At4g19150 (Ankyrin repeat family protein) in Arabidopsis thaliana

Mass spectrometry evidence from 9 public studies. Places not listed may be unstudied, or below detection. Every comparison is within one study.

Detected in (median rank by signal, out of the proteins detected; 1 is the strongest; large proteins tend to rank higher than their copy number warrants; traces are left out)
mature pollen; rank 1100 of 3700 (1 study)
root; rank 2600 of 7800 (2 studies, 1500 to 3700)
whole plant; rank 3700 of 10000 (1 study)
seed; rank 3300 of 7800 (1 study)
seedling; rank 4000 of 6800 (1 study)

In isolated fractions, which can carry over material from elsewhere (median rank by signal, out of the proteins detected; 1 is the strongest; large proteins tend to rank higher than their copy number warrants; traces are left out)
cell suspension culture, soluble fraction; rank 550 of 6000 (1 study)

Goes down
whole seedlings of Arabidopsis thaliana Col-0 grown 3 days in the dark; 96 h white light vs 0 h (etiolated): 9.8-fold (n=3)
Arabidopsis thaliana plants; nitrogen starvation vs control with nitrogen, in atg8 nine-gene mutant: 2.6-fold (n=4)